LOC100807957, ATP-dependent 6-phosphofructokinase in Glycine max

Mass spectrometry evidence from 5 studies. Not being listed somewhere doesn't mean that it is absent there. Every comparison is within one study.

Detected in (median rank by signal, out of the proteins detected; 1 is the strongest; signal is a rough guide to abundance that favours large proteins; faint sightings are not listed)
tofu: rank 370 of 1300 (1 study)
alternative protein food: rank 680 of 4300 (1 study)
miso (microbial community with Glycine max): rank 410 of 1200 (1 study)
seed: rank 730 of 3500 (1 study)
root: rank 1000 of 5500 (1 study)
radicle: rank 790 of 3100 (1 study)
tempeh (microbial community with Glycine max): rank 720 of 1100 (1 study)